CHLRE_02g080700v5 Uncharacterized protein in Chlamydomonas reinhardtii

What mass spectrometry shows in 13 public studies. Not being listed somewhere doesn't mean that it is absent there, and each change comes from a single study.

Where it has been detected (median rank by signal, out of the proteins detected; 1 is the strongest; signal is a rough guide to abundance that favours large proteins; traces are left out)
* cultured cells; #280 of 2600 (11 studies, middle half 210 to 550)

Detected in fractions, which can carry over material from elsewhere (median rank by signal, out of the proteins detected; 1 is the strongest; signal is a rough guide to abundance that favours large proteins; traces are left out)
* cultured cells, membranes; #130 of 1800 (1 study)
* cultured cells, thylakoids; #470 of 2200 (1 study)

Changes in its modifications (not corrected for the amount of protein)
* T520 phosphorylation (CHLRE_02g080700v5): PetD ΔN vs wild type, in Chlamydomonas reinhardtii cells: 12× higher (n=4)